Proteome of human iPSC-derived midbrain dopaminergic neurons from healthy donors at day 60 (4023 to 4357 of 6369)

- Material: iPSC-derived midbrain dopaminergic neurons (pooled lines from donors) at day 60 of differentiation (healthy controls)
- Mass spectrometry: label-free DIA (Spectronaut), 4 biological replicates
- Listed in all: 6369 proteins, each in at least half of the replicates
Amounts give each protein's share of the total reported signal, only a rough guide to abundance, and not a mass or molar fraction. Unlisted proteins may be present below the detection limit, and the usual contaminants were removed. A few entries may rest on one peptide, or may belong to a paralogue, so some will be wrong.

4023. ATP-dependent DNA/RNA helicase DHX36 (DHX36) [22 ppm]
4024. COMM domain-containing protein 10 (COMMD10) [22 ppm]
4025. Armadillo repeat-containing protein 8 (ARMC8) [22 ppm]
4026. Ribosomal protein S6 kinase alpha-3 (RPS6KA3) [22 ppm]
4027. Small ribosomal subunit protein uS14m (MRPS14) [22 ppm]
4028. Myeloid differentiation primary response protein MyD88 (MYD88) [22 ppm]
4029. Tyrosine-protein phosphatase non-receptor type 12 (PTPN12) [22 ppm]
4030. Ras-related protein Rab-3D (RAB3D) [22 ppm]
4031. Striatin (STRN) [22 ppm]
4032. Sigma intracellular receptor 2 (TMEM97) [22 ppm]
4033. Beta-catenin-interacting protein 1 (CTNNBIP1) [22 ppm]
4034. EVI5-like protein (EVI5L) [22 ppm]
4035. GDP-Man:Man(3)GlcNAc(2)-PP-Dol alpha-1,2-mannosyltransferase (ALG11) [22 ppm]
4036. Spermatogenesis-defective protein 39 homolog (VIPAS39) [22 ppm]
4037. Phosphatidylinositol 4,5-bisphosphate 3-kinase catalytic subunit alpha isoform (PIK3CA) [22 ppm]
4038. Protein GPR107 (GPR107) [22 ppm]
4039. Tetraspanin-9 (TSPAN9) [22 ppm]
4040. Small ribosomal subunit protein uS11m (MRPS11) [22 ppm]
4041. Golgin subfamily A member 4 (GOLGA4) [22 ppm]
4042. Cullin-4A (CUL4A) [22 ppm]
4043. Conserved oligomeric Golgi complex subunit 2 (COG2) [22 ppm]
4044. Negative elongation factor E (NELFE) [22 ppm]
4045. Excitatory amino acid transporter 4 (SLC1A6) [22 ppm]
4046. Required for meiotic nuclear division protein 1 homolog (RMND1) [22 ppm]
4047. Forkhead box protein K1 (FOXK1) [22 ppm]
4048. Amine oxidase [flavin-containing] B (MAOB) [22 ppm]
4049. Alpha-(1,6)-fucosyltransferase (FUT8) [22 ppm]
4050. Treacle protein (TCOF1) [22 ppm]
4051. Platelet-derived growth factor receptor-like protein (PDGFRL) [22 ppm]
4052. Heme oxygenase 1 (HMOX1) [22 ppm]
4053. Tripartite motif-containing protein 46 (TRIM46) [22 ppm]
4054. Activin receptor type-1 (ACVR1) [22 ppm]
4055. N-acetylglucosamine-6-phosphate deacetylase (AMDHD2) [22 ppm]
4056. Oxidized purine nucleoside triphosphate hydrolase (NUDT1) [22 ppm]
4057. SH2B adapter protein 1 (SH2B1) [22 ppm]
4058. Chloride channel CLIC-like protein 1 (CLCC1) [22 ppm]
4059. Inositol polyphosphate-5-phosphatase A (INPP5A) [22 ppm]
4060. Tyrosine-protein kinase Fyn (FYN) [22 ppm]
4061. Small ribosomal subunit protein mS37 (CHCHD1) [22 ppm]
4062. Ribose-phosphate pyrophosphokinase 2 (PRPS2) [22 ppm]
4063. Synaptotagmin-17 (SYT17) [22 ppm]
4064. Frizzled-2 (FZD2) [22 ppm]
4065. Protein PET100 homolog, mitochondrial (PET100) [22 ppm]
4066. Neuronal pentraxin-1 (NPTX1) [22 ppm]
4067. EH domain-binding protein 1 (EHBP1) [22 ppm]
4068. Epidermal growth factor receptor kinase substrate 8 (EPS8) [22 ppm]
4069. Bone morphogenetic protein receptor type-2 (BMPR2) [22 ppm]
4070. [Pyruvate dehydrogenase (acetyl-transferring)] kinase isozyme 1, mitochondrial (PDK1) [22 ppm]
4071. Thioredoxin domain-containing protein 16 (TXNDC16) [22 ppm]
4072. TATA-binding protein-associated factor 2N (TAF15) [22 ppm]
4073. ATP synthase mitochondrial F1 complex assembly factor 1 (ATPAF1) [22 ppm]
4074. SLIT-ROBO Rho GTPase-activating protein 2 (SRGAP2) [22 ppm]
4075. Heat shock 70 kDa protein 14 (HSPA14) [22 ppm]
4076. Very long chain fatty acid elongase 4 (ELOVL4) [22 ppm]
4077. Protein shisa-4 (SHISA4) [22 ppm]
4078. Deoxyhypusine hydroxylase (DOHH) [22 ppm]
4079. Mitochondrial transcription rescue factor 1 (MTRES1) [21 ppm]
4080. Cleavage and polyadenylation specificity factor subunit 1 (CPSF1) [21 ppm]
4081. Enhancer of mRNA-decapping protein 3 (EDC3) [21 ppm]
4082. Phosphoinositide 3-kinase regulatory subunit 4 (PIK3R4) [21 ppm]
4083. Methylthioribose-1-phosphate isomerase (MRI1) [21 ppm]
4084. LYR motif-containing protein 4 (LYRM4) [21 ppm]
4085. Phosphatidate phosphatase LPIN2 (LPIN2) [21 ppm]
4086. Phosducin-like protein (PDCL) [21 ppm]
4087. BAG family molecular chaperone regulator 5 (BAG5) [21 ppm]
4088. Aldehyde dehydrogenase family 16 member A1 (ALDH16A1) [21 ppm]
4089. Epimerase family protein SDR39U1 (SDR39U1) [21 ppm]
4090. CCR4-NOT transcription complex subunit 9 (CNOT9) [21 ppm]
4091. Dyslexia-associated protein KIAA0319-like protein (KIAA0319L) [21 ppm]
4092. Large ribosomal subunit protein uL16m (MRPL16) [21 ppm]
4093. GRAM domain-containing protein 4 (GRAMD4) [21 ppm]
4094. Peroxisomal membrane protein PEX14 (PEX14) [21 ppm]
4095. Tetraspanin-7 (TSPAN7) [21 ppm]
4096. Cystathionine gamma-lyase (CTH) [21 ppm]
4097. Cancer-related nucleoside-triphosphatase (NTPCR) [21 ppm]
4098. Tyrosine-protein kinase BTK (BTK) [21 ppm]
4099. Protein FAM8A1 (FAM8A1) [21 ppm]
4100. Survival of motor neuron-related-splicing factor 30 (SMNDC1) [21 ppm]
4101. TRAF2 and NCK-interacting protein kinase (TNIK) [21 ppm]
4102. Double-stranded RNA-binding protein Staufen homolog 2 (STAU2) [21 ppm]
4103. Guanine nucleotide-binding protein G(I)/G(S)/G(O) subunit gamma-3 (GNG3) [21 ppm]
4104. SUN domain-containing protein 2 (SUN2) [21 ppm]
4105. Carnitine O-palmitoyltransferase 1, liver isoform (CPT1A) [21 ppm]
4106. MYND-type zinc finger-containing chromatin reader ZMYND8 (ZMYND8) [21 ppm]
4107. Eukaryotic translation initiation factor 4E type 2 (EIF4E2) [21 ppm]
4108. Plastin-1 (PLS1) [21 ppm]
4109. Astrotactin-1 (ASTN1) [21 ppm]
4110. Dynein axonemal assembly factor 10 (DNAAF10) [21 ppm]
4111. Tumor necrosis factor receptor superfamily member 16 (NGFR) [21 ppm]
4112. U4/U6.U5 small nuclear ribonucleoprotein 27 kDa protein (SNRNP27) [21 ppm]
4113. RNA polymerase II-associated protein 3 (RPAP3) [21 ppm]
4114. Glutamine synthetase (GLUL) [21 ppm]
4115. Arginyl-tRNA--protein transferase 1 (ATE1) [21 ppm]
4116. DNA ligase 3 (LIG3) [21 ppm]
4117. Putative WAS protein family homolog 3 (WASH3P/WASH2P) [21 ppm]
4118. Anoctamin-6 (ANO6) [21 ppm]
4119. BET1-like protein (BET1L) [21 ppm]
4120. DDB1- and CUL4-associated factor 8 (DCAF8) [21 ppm]
4121. DNA-directed RNA polymerase III subunit RPC6 (POLR3F) [21 ppm]
4122. WAP four-disulfide core domain protein 2 (WFDC2) [21 ppm]
4123. GDP-fucose protein O-fucosyltransferase 4 (FUT11) [21 ppm]
4124. A-kinase anchor protein 9 (AKAP9) [21 ppm]
4125. SWI/SNF-related matrix-associated actin-dependent regulator of chromatin subfamily A member 4 (SMARCA4) [21 ppm]
4126. Anterior gradient protein 3 (AGR3) [21 ppm]
4127. Gamma-aminobutyric acid type B receptor subunit 1 (GABBR1) [21 ppm]
4128. Protein MON2 homolog (MON2) [21 ppm]
4129. NBAS subunit of NRZ tethering complex (NBAS) [21 ppm]
4130. Phosphatidylserine synthase 1 (PTDSS1) [21 ppm]
4131. Myosin-14 (MYH14) [21 ppm]
4132. Large ribosomal subunit protein mL40 (MRPL40) [21 ppm]
4133. Uncharacterized protein C1orf50 (C1orf50) [21 ppm]
4134. ADP-ribosylation factor-like protein 4C (ARL4C) [21 ppm]
4135. BAI1-associated protein 3 (BAIAP3) [21 ppm]
4136. Transmembrane protein 230 (TMEM230) [21 ppm]
4137. Osmosensitive cation channel TMEM63C (TMEM63C) [21 ppm]
4138. RNA-binding protein Musashi homolog 1 (MSI1) [21 ppm]
4139. Alpha-mannosidase 2 (MAN2A1) [21 ppm]
4140. Alpha-crystallin B chain (CRYAB) [21 ppm]
4141. Guanylate cyclase soluble subunit beta-1 (GUCY1B1) [21 ppm]
4142. Melanoma-associated antigen D1 (MAGED1) [21 ppm]
4143. Transmembrane protein 181 (TMEM181) [21 ppm]
4144. Conserved oligomeric Golgi complex subunit 7 (COG7) [21 ppm]
4145. PRKC apoptosis WT1 regulator protein (PAWR) [21 ppm]
4146. Exosome complex component RRP41 (EXOSC4) [20 ppm]
4147. NADH-ubiquinone oxidoreductase chain 1 (MT-ND1) [20 ppm]
4148. Ankyrin repeat domain-containing protein 50 (ANKRD50) [20 ppm]
4149. Guanine nucleotide exchange factor VAV2 (VAV2) [20 ppm]
4150. LIM and calponin homology domains-containing protein 1 (LIMCH1) [20 ppm]
4151. Inner nuclear membrane protein Man1 (LEMD3) [20 ppm]
4152. Disabled homolog 2 (DAB2) [20 ppm]
4153. Tumor necrosis factor receptor superfamily member 6 (FAS) [20 ppm]
4154. Pre-mRNA-processing factor 40 homolog A (PRPF40A) [20 ppm]
4155. Serine/threonine-protein kinase PRP4 homolog (PRP4K) [20 ppm]
4156. Conserved oligomeric Golgi complex subunit 4 (COG4) [20 ppm]
4157. RAC-gamma serine/threonine-protein kinase (AKT3) [20 ppm]
4158. Dynein light chain Tctex-type 3 (DYNLT3) [20 ppm]
4159. Small ribosomal subunit protein bS18m (MRPS18C) [20 ppm]
4160. Integrin alpha-6 (ITGA6) [20 ppm]
4161. Protein pelota homolog (PELO) [20 ppm]
4162. Protein CREG1 (CREG1) [20 ppm]
4163. MOB kinase activator 1A (MOB1A) [20 ppm]
4164. Sulfite oxidase, mitochondrial (SUOX) [20 ppm]
4165. Guanosine-3',5'-bis(diphosphate) 3'-pyrophosphohydrolase MESH1 (HDDC3) [20 ppm]
4166. Segment polarity protein dishevelled homolog DVL-3 (DVL3) [20 ppm]
4167. COMM domain-containing protein 4 (COMMD4) [20 ppm]
4168. Glycerophosphoinositol inositolphosphodiesterase GDPD2 (GDPD2) [20 ppm]
4169. Bone marrow stromal antigen 2 (BST2) [20 ppm]
4170. DNA-directed RNA polymerase II subunit RPB4 (POLR2D) [20 ppm]
4171. Protein PIGBOS1 (PIGBOS1) [20 ppm]
4172. Glycerol-3-phosphate acyltransferase 4 (GPAT4) [20 ppm]
4173. DNA ligase 1 (LIG1) [20 ppm]
4174. Thioredoxin reductase-like selenoprotein T (SELENOT) [20 ppm]
4175. Ubiquitin carboxyl-terminal hydrolase 8 (USP8) [20 ppm]
4176. Pre-mRNA-splicing factor RBM22 (RBM22) [20 ppm]
4177. Oxysterol-binding protein-related protein 2 (OSBPL2) [20 ppm]
4178. Small ribosomal subunit protein uS12m (MRPS12) [20 ppm]
4179. Homeobox protein MSX-2 (MSX2) [20 ppm]
4180. Acetoacetyl-CoA synthetase (AACS) [20 ppm]
4181. Extracellular superoxide dismutase [Cu-Zn] (SOD3) [20 ppm]
4182. Peroxynitrite isomerase THAP4 (THAP4) [20 ppm]
4183. Zinc finger FYVE domain-containing protein 1 (ZFYVE1) [20 ppm]
4184. Acetylcholinesterase (ACHE) [20 ppm]
4185. Protein tyrosine phosphatase type IVA 2 (PTP4A2) [20 ppm]
4186. Serine/arginine-rich splicing factor 10 (SRSF10) [20 ppm]
4187. Insulin-like growth factor-binding protein 7 (IGFBP7) [20 ppm]
4188. Serine/threonine-protein phosphatase 6 regulatory subunit 2 (PPP6R2) [20 ppm]
4189. Glutaminyl-peptide cyclotransferase (QPCT) [20 ppm]
4190. Zinc finger matrin-type protein 2 (ZMAT2) [20 ppm]
4191. Myelin proteolipid protein (PLP1) [20 ppm]
4192. [F-actin]-monooxygenase MICAL1 (MICAL1) [20 ppm]
4193. Receptor-type tyrosine-protein phosphatase N2 (PTPRN2) [20 ppm]
4194. BAG family molecular chaperone regulator 4 (BAG4) [20 ppm]
4195. SUN domain-containing protein 1 (SUN1) [20 ppm]
4196. Calcium homeostasis endoplasmic reticulum protein (CHERP) [20 ppm]
4197. Diphosphoinositol polyphosphate phosphohydrolase 3-beta (NUDT11) [20 ppm]
4198. Dipeptidyl peptidase 9 (DPP9) [20 ppm]
4199. Polypyrimidine tract-binding protein 3 (PTBP3) [20 ppm]
4200. Large ribosomal subunit protein mL66 (MRPS18A) [20 ppm]
4201. Cdc42 effector protein 5 (CDC42EP5) [20 ppm]
4202. Secreted frizzled-related protein 4 (SFRP4) [20 ppm]
4203. PH and SEC7 domain-containing protein 2 (PSD2) [20 ppm]
4204. PDZ domain-containing protein GIPC1 (GIPC1) [20 ppm]
4205. Fatty-acid amide hydrolase 1 (FAAH) [20 ppm]
4206. Phosphorylase b kinase regulatory subunit beta (PHKB) [20 ppm]
4207. Threonine--tRNA ligase, mitochondrial (TARS2) [20 ppm]
4208. Protein cornichon homolog 2 (CNIH2) [20 ppm]
4209. Kynurenine--oxoglutarate transaminase 1 (KYAT1) [20 ppm]
4210. UPF0488 protein C8orf33 (C8orf33) [20 ppm]
4211. Stannin (SNN) [20 ppm]
4212. Methionine synthase reductase (MTRR) [20 ppm]
4213. Calcipressin-2 (RCAN2) [20 ppm]
4214. Ubiquitin-conjugating enzyme E2 B (UBE2B) [20 ppm]
4215. Mothers against decapentaplegic homolog 2 (SMAD2) [20 ppm]
4216. Protein YIPF6 (YIPF6) [19 ppm]
4217. Long-chain fatty acid transport protein 1 (SLC27A1) [19 ppm]
4218. Triokinase/FMN cyclase (TKFC) [19 ppm]
4219. Serine/threonine-protein phosphatase 2A 65 kDa regulatory subunit A beta isoform (PPP2R1B) [19 ppm]
4220. Fibulin-2 (FBLN2) [19 ppm]
4221. Transmembrane protein 132A (TMEM132A) [19 ppm]
4222. Maturin (MTURN) [19 ppm]
4223. Serine/threonine-protein kinase B-raf (BRAF) [19 ppm]
4224. Choline transporter-like protein 1 (SLC44A1) [19 ppm]
4225. Multidrug resistance-associated protein 1 (ABCC1) [19 ppm]
4226. Trimethyllysine dioxygenase, mitochondrial (TMLHE) [19 ppm]
4227. Leucine-rich repeat-containing protein 20 (LRRC20) [19 ppm]
4228. Pleckstrin homology-like domain family B member 1 (PHLDB1) [19 ppm]
4229. Ephrin type-B receptor 1 (EPHB1) [19 ppm]
4230. Desumoylating isopeptidase 1 (DESI1) [19 ppm]
4231. Kinesin-like protein KIF3B (KIF3B) [19 ppm]
4232. Cadherin-6 (CDH6) [19 ppm]
4233. Sulfotransferase 1E1 (SULT1E1) [19 ppm]
4234. Liprin-alpha-1 (PPFIA1) [19 ppm]
4235. MIF4G domain-containing protein (MIF4GD) [19 ppm]
4236. Mitogen-activated protein kinase kinase kinase 7 (MAP3K7) [19 ppm]
4237. Transmembrane protein 178B (TMEM178B) [19 ppm]
4238. Ufm1-specific protease 2 (UFSP2) [19 ppm]
4239. U4/U6 small nuclear ribonucleoprotein Prp3 (PRPF3) [19 ppm]
4240. Solute carrier organic anion transporter family member 1C1 (SLCO1C1) [19 ppm]
4241. [F-actin]-monooxygenase MICAL3 (MICAL3) [19 ppm]
4242. 1-phosphatidylinositol 4,5-bisphosphate phosphodiesterase delta-1 (PLCD1) [19 ppm]
4243. Protein piccolo (PCLO) [19 ppm]
4244. CKLF-like MARVEL transmembrane domain-containing protein 4 (CMTM4) [19 ppm]
4245. Ectonucleotide pyrophosphatase/phosphodiesterase family member 1 (ENPP1) [19 ppm]
4246. Cerebellin-1 (CBLN1) [19 ppm]
4247. N-acetylgalactosaminyltransferase 7 (GALNT7) [19 ppm]
4248. High affinity cationic amino acid transporter 1 (SLC7A1) [19 ppm]
4249. Inositol 1,4,5-trisphosphate receptor-interacting protein (ITPRIP) [19 ppm]
4250. F-box only protein 21 (FBXO21) [19 ppm]
4251. Synergin gamma (SYNRG) [19 ppm]
4252. Clustered mitochondria protein homolog (CLUH) [19 ppm]
4253. Influenza virus NS1A-binding protein (IVNS1ABP) [19 ppm]
4254. Putative divalent cation/proton antiporter TMEM165 (TMEM165) [19 ppm]
4255. Neurofibromin (NF1) [19 ppm]
4256. Matrix metalloproteinase-15 (MMP15) [19 ppm]
4257. 3-phosphoinositide-dependent protein kinase 1 (PDPK1) [19 ppm]
4258. AP-4 complex subunit sigma-1 (AP4S1) [19 ppm]
4259. Disks large homolog 3 (DLG3) [19 ppm]
4260. Secreted frizzled-related protein 3 (FRZB) [19 ppm]
4261. Ubiquitin-associated and SH3 domain-containing protein A (UBASH3A) [19 ppm]
4262. Exportin-5 (XPO5) [19 ppm]
4263. Serine/threonine-protein kinase TBK1 (TBK1) [19 ppm]
4264. Cyclin-dependent kinase 4 inhibitor D (CDKN2D) [19 ppm]
4265. FMR1-interacting protein NUFIP2 (NUFIP2) [19 ppm]
4266. Vacuolar protein sorting-associated protein 37A (VPS37A) [19 ppm]
4267. Patatin-like phospholipase domain-containing protein 6 (PNPLA6) [19 ppm]
4268. MAP/microtubule affinity-regulating kinase 3 (MARK3) [19 ppm]
4269. Nucleoporin Nup43 (NUP43) [19 ppm]
4270. Lysocardiolipin acyltransferase 1 (LCLAT1) [19 ppm]
4271. Complex I intermediate-associated protein 30, mitochondrial (NDUFAF1) [19 ppm]
4272. Methylenetetrahydrofolate reductase (NADPH) (MTHFR) [19 ppm]
4273. E3 ubiquitin-protein ligase RNF167 (RNF167) [19 ppm]
4274. Parafibromin (CDC73) [19 ppm]
4275. Zinc finger and SCAN domain-containing protein 18 (ZSCAN18) [19 ppm]
4276. BBSome complex member BBS7 (BBS7) [19 ppm]
4277. RNA polymerase-associated protein CTR9 homolog (CTR9) [19 ppm]
4278. ATPase family gene 2 protein homolog B (AFG2B) [19 ppm]
4279. E3 ubiquitin-protein ligase CBL (CBL) [19 ppm]
4280. DNA-directed RNA polymerases I and III subunit RPAC1 (POLR1C) [19 ppm]
4281. La-related protein 4B (LARP4B) [19 ppm]
4282. CWF19-like protein 1 (CWF19L1) [19 ppm]
4283. Regulator of MON1-CCZ1 complex (RMC1) [19 ppm]
4284. Glutamine-dependent NAD(+) synthetase (NADSYN1) [19 ppm]
4285. Biogenesis of lysosome-related organelles complex 1 subunit 3 (BLOC1S3) [19 ppm]
4286. UNC93-like protein MFSD11 (MFSD11) [19 ppm]
4287. Acetyl-coenzyme A transporter 1 (SLC33A1) [19 ppm]
4288. GDNF family receptor alpha-1 (GFRA1) [19 ppm]
4289. Paraneoplastic antigen Ma1 (PNMA1) [19 ppm]
4290. ATP-dependent zinc metalloprotease YME1L1 (YME1L1) [19 ppm]
4291. Non-homologous end-joining factor 1 (NHEJ1) [19 ppm]
4292. Biogenesis of lysosome-related organelles complex 1 subunit 6 (BLOC1S6) [19 ppm]
4293. Ras-related GTP-binding protein B (RRAGB) [19 ppm]
4294. ARF GTPase-activating protein GIT2 (GIT2) [19 ppm]
4295. Polyhomeotic-like protein 2 (PHC2) [19 ppm]
4296. Tuberin (TSC2) [19 ppm]
4297. LIX1-like protein (LIX1L) [19 ppm]
4298. Cytohesin-1 (CYTH1) [19 ppm]
4299. Serine beta-lactamase-like protein LACTB, mitochondrial (LACTB) [19 ppm]
4300. Spindlin-1 (SPIN1) [19 ppm]
4301. Ras-related protein Rab-31 (RAB31) [19 ppm]
4302. Myosin phosphatase Rho-interacting protein (MPRIP) [19 ppm]
4303. Methyl-CpG-binding domain protein 3 (MBD3) [18 ppm]
4304. Exportin-4 (XPO4) [18 ppm]
4305. Testican-2 (SPOCK2) [18 ppm]
4306. Mitotic-spindle organizing protein 2B (MZT2B) [18 ppm]
4307. Replication factor C subunit 2 (RFC2) [18 ppm]
4308. Protein OSCP1 (OSCP1) [18 ppm]
4309. ATP synthase mitochondrial F1 complex assembly factor 2 (ATPAF2) [18 ppm]
4310. Vam6/Vps39-like protein (VPS39) [18 ppm]
4311. Intermembrane lipid transfer protein VPS13A (VPS13A) [18 ppm]
4312. Protein lifeguard 2 (FAIM2) [18 ppm]
4313. CREB-regulated transcription coactivator 1 (CRTC1) [18 ppm]
4314. C1q-related factor (C1QL1) [18 ppm]
4315. ADP-ribose pyrophosphatase, mitochondrial (NUDT9) [18 ppm]
4316. Profilin-3 (PFN3) [18 ppm]
4317. TP53-regulated inhibitor of apoptosis 1 (TRIAP1) [18 ppm]
4318. Golgin subfamily A member 7B (GOLGA7B) [18 ppm]
4319. Nuclear receptor coactivator 7 (NCOA7) [18 ppm]
4320. Gamma-interferon-inducible lysosomal thiol reductase (IFI30) [18 ppm]
4321. Integrin beta-2 (ITGB2/ITGB7) [18 ppm]
4322. Na(+)/H(+) exchange regulatory cofactor NHE-RF2 (NHERF2) [18 ppm]
4323. Protocadherin-7 (PCDH7) [18 ppm]
4324. Zinc finger MIZ domain-containing protein 1 (ZMIZ1) [18 ppm]
4325. Spastin (SPAST) [18 ppm]
4326. Cell division cycle protein 16 homolog (CDC16) [18 ppm]
4327. Dehydrogenase/reductase SDR family member 13 (DHRS13) [18 ppm]
4328. Mitochondrial intermediate peptidase (MIPEP) [18 ppm]
4329. Prostaglandin reductase 3 (PTGR3) [18 ppm]
4330. Acyl-CoA synthetase short-chain family member 3, mitochondrial (ACSS3) [18 ppm]
4331. High mobility group protein 20A (HMG20A) [18 ppm]
4332. Serine/threonine-protein kinase 3 (STK3) [18 ppm]
4333. Methylated-DNA--protein-cysteine methyltransferase (MGMT) [18 ppm]
4334. Mechanosensitive cation channel TMEM63B (TMEM63B) [18 ppm]
4335. Insulin-like growth factor 1 receptor (IGF1R) [18 ppm]
4336. DBH-like monooxygenase protein 1 (MOXD1) [18 ppm]
4337. Phospholipid-transporting ATPase ABCA3 (ABCA3) [18 ppm]
4338. Mitochondrial potassium channel (CCDC51) [18 ppm]
4339. RING-box protein 2 (RNF7) [18 ppm]
4340. Protein THEM6 (THEM6) [18 ppm]
4341. Segment polarity protein dishevelled homolog DVL-2 (DVL2) [18 ppm]
4342. Corticotropin-releasing factor-binding protein (CRHBP) [18 ppm]
4343. N-alpha-acetyltransferase 30 (NAA30) [18 ppm]
4344. Vacuolar-sorting protein SNF8 (SNF8) [18 ppm]
4345. Ubiquitin carboxyl-terminal hydrolase 30 (USP30) [18 ppm]
4346. E3 ubiquitin-protein ligase ARIH2 (ARIH2) [18 ppm]
4347. Pre-mRNA-splicing factor 38A (PRPF38A) [18 ppm]
4348. ATP-dependent RNA helicase SUPV3L1, mitochondrial (SUPV3L1) [18 ppm]
4349. Serine/threonine-protein kinase Nek6 (NEK6) [18 ppm]
4350. Disabled homolog 2-interacting protein (DAB2IP) [18 ppm]
4351. Mitochondrial import inner membrane translocase subunit Tim21 (TIMM21) [18 ppm]
4352. Protein FMC1 homolog (FMC1) [18 ppm]
4353. Polyisoprenoid diphosphate/phosphate phosphohydrolase PLPP6 (PLPP6) [18 ppm]
4354. Acyl-coenzyme A thioesterase 8 (ACOT8) [18 ppm]
4355. Mitogen-activated protein kinase 7 (MAPK7) [18 ppm]
4356. H(+)/Cl(-) exchange transporter 4 (CLCN4) [18 ppm]
4357. CCAAT/enhancer-binding protein zeta (CEBPZ) [18 ppm]